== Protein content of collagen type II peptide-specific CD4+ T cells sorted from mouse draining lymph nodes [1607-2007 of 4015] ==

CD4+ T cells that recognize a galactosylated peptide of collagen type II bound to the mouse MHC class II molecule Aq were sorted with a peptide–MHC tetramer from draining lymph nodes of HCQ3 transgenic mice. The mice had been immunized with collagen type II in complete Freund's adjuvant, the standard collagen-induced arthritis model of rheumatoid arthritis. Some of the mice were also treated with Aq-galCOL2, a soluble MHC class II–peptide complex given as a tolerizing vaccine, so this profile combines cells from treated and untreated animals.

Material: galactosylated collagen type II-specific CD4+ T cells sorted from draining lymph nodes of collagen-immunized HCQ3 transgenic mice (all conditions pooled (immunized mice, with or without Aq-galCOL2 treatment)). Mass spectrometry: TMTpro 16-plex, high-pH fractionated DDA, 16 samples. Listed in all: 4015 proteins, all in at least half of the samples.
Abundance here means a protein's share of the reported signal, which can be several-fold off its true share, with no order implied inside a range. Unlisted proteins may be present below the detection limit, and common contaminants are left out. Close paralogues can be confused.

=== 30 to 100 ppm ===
Gene name,Name
Aak1,AP2-associated protein kinase 1
Abcb1a/Abcb1b,ATP-dependent translocase ABCB1
Abcb7,"Iron-sulfur clusters transporter ABCB7, mitochondrial"
Abracl,Costars family protein ABRACL
Acaa1a/Acaa1b,"3-ketoacyl-CoA thiolase A, peroxisomal"
Acadsb,"Short/branched chain specific acyl-CoA dehydrogenase, mitochondrial"
Acot13,Acyl-coenzyme A thioesterase 13
Acp1,Low molecular weight phosphotyrosine protein phosphatase
Acsl5,Long-chain-fatty-acid--CoA ligase 5
Acss1,"Acetyl-coenzyme A synthetase 2-like, mitochondrial"
Actg1,"Actin, cytoplasmic 2"
Adar,Double-stranded RNA-specific adenosine deaminase
Add3,Gamma-adducin
Adnp,Activity-dependent neuroprotector homeobox protein
Afg3l2,Mitochondrial inner membrane m-AAA protease component AFG3L2
Akr7a2,Aflatoxin B1 aldehyde reductase member 2
Akt2,RAC-beta serine/threonine-protein kinase
Alb,Albumin
Aldh6a1,"Methylmalonate-semialdehyde/malonate-semialdehyde dehydrogenase [acylating], mitochondrial"
Ankle2,Ankyrin repeat and LEM domain-containing protein 2
Ap1g1,AP-1 complex subunit gamma-1
Ap3d1,AP-3 complex subunit delta-1
Apbb1ip,Amyloid beta A4 precursor protein-binding family B member 1-interacting protein
Apip,Methylthioribulose-1-phosphate dehydratase
Arhgap9,ArhGAP9
Arhgef11,Rho guanine nucleotide exchange factor 11
Arhgef2,Rho guanine nucleotide exchange factor 2
Arih1,E3 ubiquitin-protein ligase ARIH1
Arl6ip5,PRA1 family protein 3
Arpc1a,Actin-related protein 2/3 complex subunit 1A
Arpc5l,Actin-related protein 2/3 complex subunit 5-like protein
Atad2b,"ATPase family, AAA domain containing 2B"
Atox1,Copper transport protein ATOX1
Atp5mf,"ATP synthase F(0) complex subunit f, mitochondrial"
Babam1,BRISC and BRCA1-A complex member 1
Babam2,BRISC and BRCA1-A complex member 2
Bag1,BAG family molecular chaperone regulator 1
Bak1,Bcl-2 homologous antagonist/killer
Baz1a,Bromodomain adjacent to zinc finger domain protein 1A
Bcl10,B-cell lymphoma/leukemia 10
Bptf,Bromodomain PHD finger transcription factor
Bud31,Protein BUD31 homolog
C1qbp,"Complement component 1 Q subcomponent-binding protein, mitochondrial"
Camk2d,Calcium/calmodulin-dependent protein kinase type II subunit delta
Card11,Caspase recruitment domain-containing protein 11
Ccdc124,Coiled-coil domain-containing protein 124
Ccs,Copper chaperone for superoxide dismutase
Cd2,T-cell surface antigen CD2
Cdc73,Parafibromin
Cdipt,CDP-diacylglycerol--inositol 3-phosphatidyltransferase
Cdkn2aip,CDKN2A-interacting protein
Cdv3,Protein CDV3
Cenpc,Centromere protein C
Chchd3,MICOS complex subunit Mic19
Chd3,Chromodomain helicase DNA binding protein 3
Clpp,"ATP-dependent Clp protease proteolytic subunit, mitochondrial"
Clta,Clathrin light chain A
Cmah,Cytidine monophosphate-N-acetylneuraminic acid hydroxylase
Comt,Catechol O-methyltransferase
Cops2,COP9 signalosome complex subunit 2
Cops5,COP9 signalosome complex subunit 5
Cox5b,"Cytochrome c oxidase subunit 5B, mitochondrial"
Cox7c,"Cytochrome c oxidase subunit 7C, mitochondrial"
Cpsf7,Cleavage and polyadenylation specificity factor subunit 7
Cpt2,"Carnitine O-palmitoyltransferase 2, mitochondrial"
Crkl,Crk-like protein
Crlf3,Cytokine receptor-like factor 3
Csnk2a1,Casein kinase II subunit alpha
Cstb,Cystatin-B
Ctr9,RNA polymerase-associated protein CTR9 homolog
Cul2,Cullin-2
Cwc15,Spliceosome-associated protein CWC15 homolog
Cwc22,Pre-mRNA-splicing factor CWC22 homolog
Cxxc1,CXXC-type zinc finger protein 1
Dazap1,DAZ-associated protein 1
Dctn3,Dynactin subunit 3
Ddt,D-dopachrome decarboxylase
Dffb,DNA fragmentation factor subunit beta
Dgka,Diacylglycerol kinase alpha
Dhx29,ATP-dependent RNA helicase DHX29
Dhx36,ATP-dependent DNA/RNA helicase DHX36
Dnajb11,DnaJ homolog subfamily B member 11
Dnajc7,DnaJ homolog subfamily C member 7
Dstn,Destrin
Dtd1,D-aminoacyl-tRNA deacylase 1
Dut,Deoxyuridine 5'-triphosphate nucleotidohydrolase
Ebna1bp2,Probable rRNA-processing protein EBP2
Eci2,Enoyl-CoA delta isomerase 2
Ecpas,Proteasome adapter and scaffold protein ECM29
Edc3,Enhancer of mRNA-decapping protein 3
Eif3d,Eukaryotic translation initiation factor 3 subunit D
Eif3h,Eukaryotic translation initiation factor 3 subunit H
Eif4a2,Eukaryotic initiation factor 4A-II
Elob,Elongin-B
Eml4,Echinoderm microtubule-associated protein-like 4
Epb41l2,Band 4.1-like protein 2
Ermp1,Endoplasmic reticulum metallopeptidase 1
Etf1,Eukaryotic peptide chain release factor subunit 1
Ewsr1,RNA-binding protein EWS
Faf2,FAS-associated factor 2
Fam107b,Protein FAM107B
Fam98b,Protein FAM98B
Fbl,rRNA 2'-O-methyltransferase fibrillarin
Fbxo22,F-box only protein 22
Fech,"Ferrochelatase, mitochondrial"
Fhl3,Four and a half LIM domains protein 3
Foxk1,Forkhead box protein K1
Fubp3,Far upstream element (FUSE) binding protein 3
G3bp2,Ras GTPase-activating protein-binding protein 2
Gale,UDP-glucose 4-epimerase
Galnt2,Polypeptide N-acetylgalactosaminyltransferase 2
Galnt7,N-acetylgalactosaminyltransferase 7
Gbf1,Golgi-specific brefeldin A-resistance guanine nucleotide exchange factor 1
Gbp7,Guanylate-binding protein 7
Gdi1,Rab GDP dissociation inhibitor alpha
Get3,ATPase GET3
Gfus,GDP-L-fucose synthase
Gimap8,GTPase IMAP family member 8
Gmeb2,Glucocorticoid modulatory element-binding protein 2
Gmppa,Mannose-1-phosphate guanylyltransferase regulatory subunit alpha
Gnas,Guanine nucleotide-binding protein G(s) subunit alpha isoforms short
Gosr2,Golgi SNAP receptor complex member 2
Gpatch11,G patch domain-containing protein 11
Gps1,COP9 signalosome complex subunit 1
Grhpr,Glyoxylate reductase/hydroxypyruvate reductase
Grk6,G protein-coupled receptor kinase 6
Gvin1,Interferon-induced very large GTPase 1
H2-Aa,"H-2 class II histocompatibility antigen, A-Q alpha chain"
H2-Ab1,"H-2 class II histocompatibility antigen, A-Q beta chain"
H2bc26/H2bu2,Histone H2B type 3-B
Hal,Histidine ammonia-lyase
Hdlbp,Vigilin
Helb,DNA helicase B
Hexim1,Protein HEXIM1
Hint1,Adenosine 5'-monophosphoramidase HINT1
Hmga1,High mobility group protein HMG-I/HMG-Y
Hmox2,Heme oxygenase 2
Hnrnph3,Heterogeneous nuclear ribonucleoprotein H3
Hsd17b11,Estradiol 17-beta-dehydrogenase 11
Hsdl2,Hydroxysteroid dehydrogenase-like protein 2
Hvcn1,Voltage-gated hydrogen channel 1
Hyi,Putative hydroxypyruvate isomerase
Iah1,Isoamyl acetate-hydrolyzing esterase 1 homolog
Idi1,Isopentenyl-diphosphate Delta-isomerase 1
Ikbkb,Inhibitor of nuclear factor kappa-B kinase subunit beta
Ikbkg,NF-kappa-B essential modulator
Ilk,Scaffold protein ILK
Inpp4b,"Type II inositol 3,4-bisphosphate 4-phosphatase"
Ints4,Integrator complex subunit 4
Ints6,Integrator complex subunit 6
Ipcef1,Interactor protein for cytohesin exchange factors 1
Irf2bp2,Interferon regulatory factor 2-binding protein 2
Irf2bpl,Probable E3 ubiquitin-protein ligase IRF2BPL
Irgm1,Immunity-related GTPase family M protein 1
Isoc1,Isochorismatase domain-containing protein 1
Itgb1,Integrin beta-1
Itpa,Inosine triphosphate pyrophosphatase
Izumo1r,Sperm-egg fusion protein Juno
Junb,Transcription factor JunB
Kat8,Histone acetyltransferase KAT8
Krr1,KRR1 small subunit processome component homolog
Lancl1,Glutathione S-transferase LANCL1
Lgals9,Galectin-9
Lpxn,Leupaxin
Lrrc8c,Volume-regulated anion channel subunit LRRC8C
Lsm2,U6 snRNA-associated Sm-like protein LSm2
Lsm4,U6 snRNA-associated Sm-like protein LSm4
Lsm8,U6 snRNA-associated Sm-like protein LSm8
Ltn1,E3 ubiquitin-protein ligase listerin
Ly75,Lymphocyte antigen 75
Lypla1,Acyl-protein thioesterase 1
Madd,MAP kinase-activating death domain protein
Man2c1,Alpha-mannosidase 2C1
Mapk14,Mitogen-activated protein kinase 14
Mapkapk2,MAP kinase-activated protein kinase 2
Mark2,Serine/threonine-protein kinase MARK2
Mbd3,Methyl-CpG-binding domain protein 3
Memo1,Protein MEMO1
Mia3,Transport and Golgi organization protein 1 homolog
Mien1,Migration and invasion enhancer 1
Mier1,Mesoderm induction early response protein 1
Mix23,Protein MIX23
Mmut,"Methylmalonyl-CoA mutase, mitochondrial"
Morf4l1,Mortality factor 4-like protein 1
Mre11,Double-strand break repair protein MRE11
Mrpl11,Large ribosomal subunit protein uL11m
Mrpl39,Large ribosomal subunit protein mL39
Mrpl40,Large ribosomal subunit protein mL40
Mrpl9,Large ribosomal subunit protein bL9m
Mrps15,Small ribosomal subunit protein uS15m
Msra,Mitochondrial peptide methionine sulfoxide reductase
mt-Nd2,NADH-ubiquinone oxidoreductase chain 2
Mvp,Major vault protein
Myd88,Myeloid differentiation primary response protein MyD88
Myef2,Myelin expression factor 2
Naa50,N-alpha-acetyltransferase 50
Nap1l1,Nucleosome assembly protein 1-like 1
Ncaph,Condensin complex subunit 2
Ncbp1,Nuclear cap-binding protein subunit 1
Ncbp3,Nuclear cap-binding protein subunit 3
Ndufa12,NADH dehydrogenase [ubiquinone] 1 alpha subcomplex subunit 12
Ndufb9,NADH dehydrogenase [ubiquinone] 1 beta subcomplex subunit 9
Ndufs7,"NADH dehydrogenase [ubiquinone] iron-sulfur protein 7, mitochondrial"
Ndufs8,"NADH dehydrogenase [ubiquinone] iron-sulfur protein 8, mitochondrial"
Ndufv3,NADH:ubiquinone oxidoreductase core subunit V3
Nek7,Serine/threonine-protein kinase Nek7
Nemp1,Nuclear envelope integral membrane protein 1
Nfatc2,"Nuclear factor of activated T-cells, cytoplasmic 2"
Nfu1,"NFU1 iron-sulfur cluster scaffold homolog, mitochondrial"
Niban1,Protein Niban 1
Nit1,Deaminated glutathione amidase
Nlrx1,NLR family member X1
Nol10,Nucleolar protein 10
Nol6,Nucleolar protein 6
Nol7,U3 small nucleolar RNA-associated protein NOL7
Nomo1,BOS complex subunit NOMO1
Npepl1,Probable aminopeptidase NPEPL1
Nploc4,Nuclear protein localization protein 4 homolog
Npm3,Nucleoplasmin-3
Nr3c1,Glucocorticoid receptor
Nsd2,Histone-lysine N-methyltransferase NSD2
Nt5c3b,7-methylguanosine phosphate-specific 5'-nucleotidase
Nucb1,Nucleobindin-1
Nudt16,U8 snoRNA-decapping enzyme
Nudt5,ADP-sugar pyrophosphatase
Nup62,Nuclear pore glycoprotein p62
Nxt1/Nxt2,NTF2-related export protein 1
Oga,Protein O-GlcNAcase
Otub1,Ubiquitin thioesterase OTUB1
Otulin,Ubiquitin thioesterase otulin
P2rx7,P2X purinoceptor 7
Pafah1b2,Platelet-activating factor acetylhydrolase IB subunit alpha2
Papola,Poly(A) polymerase alpha
Parp14,Protein mono-ADP-ribosyltransferase PARP14
Parp9,Protein mono-ADP-ribosyltransferase PARP9
Paxbp1,PAX3- and PAX7-binding protein 1
Pcbd2,Pterin-4-alpha-carbinolamine dehydratase 2
Pccb,"Propionyl-CoA carboxylase beta chain, mitochondrial"
Pcid2,PCI domain-containing protein 2
Pdap1,28 kDa heat- and acid-stable phosphoprotein
Pde12,"2',5'-phosphodiesterase 12"
Pdlim2,PDZ and LIM domain protein 2
Pelp1,"Proline-, glutamic acid- and leucine-rich protein 1"
Pes1,Pescadillo homolog
Pfdn5,Prefoldin subunit 5
Pfdn6,Prefoldin subunit 6
Pfkfb3,"6-phosphofructo-2-kinase/fructose-2, 6-biphosphatase 3 splice variant 1"
Pfkl,"ATP-dependent 6-phosphofructokinase, liver type"
Pgp,Glycerol-3-phosphate phosphatase
Pgrmc2,Membrane-associated progesterone receptor component 2
Phf6,PHD finger protein 6
Phpt1,14 kDa phosphohistidine phosphatase
Pithd1,PITH domain-containing protein 1
Pkn1,Serine/threonine-protein kinase N1
Pnpo,Pyridoxine-5'-phosphate oxidase
Pof1b,Protein POF1B
Polr2c,DNA-directed RNA polymerase II subunit RPB3
Polr2e,"DNA-directed RNA polymerases I, II, and III subunit RPABC1"
Pom121,Nuclear envelope pore membrane protein POM 121
Pon2,Serum paraoxonase/arylesterase 2
Por,NADPH--cytochrome P450 reductase
Ppp1cb,Serine/threonine-protein phosphatase PP1-beta catalytic subunit
Ppp2r5d,Serine/threonine-protein phosphatase 2A 56 kDa regulatory subunit
Ppp4r2,Serine/threonine-protein phosphatase 4 regulatory subunit 2
Ppp6r1,Serine/threonine-protein phosphatase 6 regulatory subunit 1
Ppt1,Palmitoyl-protein thioesterase 1
Ppwd1,Peptidylprolyl isomerase domain and WD repeat-containing protein 1
Prkacb,cAMP-dependent protein kinase catalytic subunit beta
Prkcsh,Glucosidase 2 subunit beta
Prkd2,Serine/threonine-protein kinase D2
Prkdc,DNA-dependent protein kinase catalytic subunit
Prpf38a,Pre-mRNA-splicing factor 38A
Psmb4,Proteasome subunit beta type-4
Psmd10,26S proteasome non-ATPase regulatory subunit 10
Psme3,Proteasome activator complex subunit 3
Pus10,tRNA pseudouridine synthase Pus10
Pwp1,Periodic tryptophan protein 1 homolog
Pym1,Partner of Y14 and mago
Q6PIU9,Uncharacterized protein FLJ45252 homolog
Rab1b,Ras-related protein Rab-1B
Rab5b,Ras-related protein Rab-5B
Rabep2,Rab GTPase-binding effector protein 2
Rad23b,UV excision repair protein RAD23 homolog B
Rap2b,Ras-related protein Rap-2b
Rbbp5,Retinoblastoma-binding protein 5
Rbm27,RNA-binding protein 27
Rbm42,RNA-binding protein 42
Rbm5,RNA-binding protein 5
Rbm6,RNA binding motif protein 6
Rbm8a,RNA-binding protein 8A
Rcsd1,CapZ-interacting protein
Rgs10,Regulator of G-protein signaling 10
Rin3,Ras and Rab interactor 3
Ripk1,Receptor-interacting serine/threonine-protein kinase 1
Rngtt,mRNA-capping enzyme
Rpa3,Replication protein A 14 kDa subunit
Rpap1,RNA polymerase II-associated protein 1
Rpia,Ribose-5-phosphate isomerase
Rps26,Small ribosomal subunit protein eS26
Rps29,Small ribosomal subunit protein uS14
Rrp12,RRP12-like protein
Rtn3,Reticulon-3
Rtn4,Reticulon-4
S100a10,Protein S100-A10
S100a11,Protein S100-A11
Samm50,Sorting and assembly machinery component 50 homolog
Sbf1,Myotubularin-related protein 5
Scaf4,SR-related and CTD-associated factor 4
Scamp2,Secretory carrier-associated membrane protein 2
Scpep1,Retinoid-inducible serine carboxypeptidase
Sdf2l1,Stromal cell-derived factor 2-like protein 1
Sec61b,Protein transport protein Sec61 subunit beta
Sema4d,Semaphorin-4D
Septin11,Septin-11
Septin2,Septin-2
Serpinb6b,NK13
Sfxn1,Sideroflexin-1
Sh2d1a,SH2 domain-containing protein 1A
Sh3bp1,SH3 domain-binding protein 1
Sirt7,NAD-dependent protein deacetylase sirtuin-7
Slc3a2,Amino acid transporter heavy chain SLC3A2
Slc44a2,Choline transporter-like protein 2
Slc9a9,Sodium/hydrogen exchanger 9
Smap2,Stromal membrane-associated protein 2
Snap29,Synaptosomal-associated protein 29
Snrpb2,U2 small nuclear ribonucleoprotein B''
Snrpc,U1 small nuclear ribonucleoprotein C
Snrpd1,Small nuclear ribonucleoprotein Sm D1
Snrpf,Small nuclear ribonucleoprotein F
Snx1,Sorting nexin-1
Srpk1,SRSF protein kinase 1
Srprb,Signal recognition particle receptor subunit beta
Srrm1,Serine/arginine repetitive matrix protein 1
Stk39,STE20/SPS1-related proline-alanine-rich protein kinase
Stt3b,Dolichyl-diphosphooligosaccharide--protein glycosyltransferase subunit STT3B
Stx7,Syntaxin-7
Stxbp3,Syntaxin-binding protein 3
Supv3l1,"ATP-dependent RNA helicase SUPV3L1, mitochondrial"
Syne1,Nesprin-1
Taf5,Transcription initiation factor TFIID subunit 5
Tamm41,"Phosphatidate cytidylyltransferase, mitochondrial"
Tapbpl,Tapasin-related protein
Tbl1x,F-box-like/WD repeat-containing protein TBL1X
Tcf7,Transcription factor 7
Tex10,Testis-expressed protein 10
Tfg,TFG protein
Tfrc,Transferrin receptor protein 1
Tgtp1/Tgtp2,T-cell-specific guanine nucleotide triphosphate-binding protein 1
Them6,Protein THEM6
Thoc5,THO complex subunit 5 homolog
Thoc7,THO complex subunit 7 homolog
Thumpd3,tRNA (guanine(6)-N(2))-methyltransferase THUMP3
Tiprl,TIP41-like protein
Tle3,Transducin-like enhancer protein 3
Tm9sf4,Transmembrane 9 superfamily member 4
Tmed9,Transmembrane emp24 domain-containing protein 9
Tpp1,Tripeptidyl-peptidase 1
Trappc8,Trafficking protein particle complex 8
Trim21,E3 ubiquitin-protein ligase TRIM21
Trmt112,Multifunctional methyltransferase subunit TRM112-like protein
Trnt1,"CCA tRNA nucleotidyltransferase 1, mitochondrial"
Tsfm,"Elongation factor Ts, mitochondrial"
Tsr1,Pre-rRNA-processing protein TSR1 homolog
Tubg1/Tubg2,Tubulin gamma-1 chain
Txndc12,Thioredoxin domain-containing protein 12
Uap1l1,UDP-N-acetylhexosamine pyrophosphorylase-like protein 1
Ubap2l,Ubiquitin-associated protein 2-like
Ubash3a,Ubiquitin-associated and SH3 domain-containing protein A
Ube2k,Ubiquitin-conjugating enzyme E2 K
Ube2v2,Ubiquitin-conjugating enzyme E2 variant 2
Ubxn4,UBX domain-containing protein 4
Ufd1,Ubiquitin recognition factor in ER-associated degradation protein 1
Uhrf2,E3 ubiquitin-protein ligase UHRF2
Unc119b,Protein unc-119 homolog B
Usp15,Ubiquitin carboxyl-terminal hydrolase 15
Usp3,Ubiquitin carboxyl-terminal hydrolase 3
Utp18,U3 small nucleolar RNA-associated protein 18 homolog
Utp20,Small subunit processome component 20 homolog
Utp4,U3 small nucleolar RNA-associated protein 4 homolog
Vamp8,Vesicle-associated membrane protein 8
Vbp1,Prefoldin subunit 3
Vcpip1,Deubiquitinating protein VCPIP1
Virma,Protein virilizer homolog
Wbp11,WW domain-binding protein 11
Wdr37,WD repeat-containing protein 37
Wdr43,WD repeat-containing protein 43
Wdr77,Methylosome protein WDR77
Wnk1,Serine/threonine-protein kinase WNK1
Xpo7,Exportin-7
Ykt6,Synaptobrevin homolog YKT6
Yme1l1,ATP-dependent zinc metalloprotease YME1L1
Ythdc1,YTH domain-containing protein 1
Zbtb8os,Protein archease
Zc3h13,Zinc finger CCCH domain-containing protein 13
Zc3h4,Zinc finger CCCH domain-containing protein 4
Zfp362,Zinc finger protein 362
Zhx2,Zinc fingers and homeoboxes protein 2
Zmpste24,CAAX prenyl protease 1 homolog
Znf207,BUB3-interacting and GLEBS motif-containing protein ZNF207
Znf48,Zinc finger protein 48
Znf512,Zinc finger protein 512